bshC, Putative cysteine ligase BshC in Staphylococcus aureus [Q2FHR0]

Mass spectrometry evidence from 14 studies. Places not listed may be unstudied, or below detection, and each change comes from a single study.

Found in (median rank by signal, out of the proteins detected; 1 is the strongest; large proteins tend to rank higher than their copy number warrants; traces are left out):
- cultured cells — rank 610 of 1300 (12 studies, middle half 480 to 800)

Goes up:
- Staphylococcus aureus USA300 JE2 strains grown in Mueller-Hinton broth; monensin-resistant mutant 2 vs susceptible parent strain: 1.3x (n=2)
- Staphylococcus aureus USA300 JE2 strains grown in Mueller-Hinton broth; monensin-resistant mutant 4 vs susceptible parent strain: 1.4x (n=2)
- Staphylococcus aureus JE2 (MRSA) cultures grown on agar; growth in milk vs growth on bovine serum: 1.9x (n=5)

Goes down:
- Staphylococcus aureus USA300 JE2 cultures in BHI broth; cefazolin (16 µg/mL) vs untreated: 1.9x (n=3)
- Staphylococcus aureus JE2 (MRSA) cultures grown on agar; growth on bovine serum vs growth on BHI: 2.1x (n=5)